Title: picalmb (Phosphatidylinositol-binding clathrin assembly protein), Danio rerio

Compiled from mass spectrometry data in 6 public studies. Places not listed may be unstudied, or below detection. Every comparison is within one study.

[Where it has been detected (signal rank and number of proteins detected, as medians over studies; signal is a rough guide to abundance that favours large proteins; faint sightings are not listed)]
  gastrointestinal tract; no. 890 of 1700 (1 study)
  PAC2 cells; no. 1900 of 6400 (1 study)
  larva; no. 3200 of 6000 (1 study)
  embryo; no. 3600 of 7700 (1 study)
  ventricle; no. 3000 of 5000 (1 study)
  atrium; no. 3100 of 5300 (1 study)
  larval trunk; no. 4700 of 6800 (1 study)